## Tb927.10.14500 (hypothetical protein, conserved), Trypanosoma brucei [Tb927.10.14500:mRNA-p1]

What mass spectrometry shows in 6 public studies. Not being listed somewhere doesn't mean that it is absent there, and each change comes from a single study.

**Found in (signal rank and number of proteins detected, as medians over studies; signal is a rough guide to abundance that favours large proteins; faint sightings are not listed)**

  bloodstream form  rank 240 of 3900 (1 study)
  cultured cells  rank 490 of 3700 (4 studies, 110 to 650)

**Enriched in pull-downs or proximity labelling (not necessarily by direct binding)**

  anti-GFP pull-downs from cryomilled Trypanosoma brucei cells; TbVPS23 pull-down vs untagged control pull-down: 5.4-fold (n=2)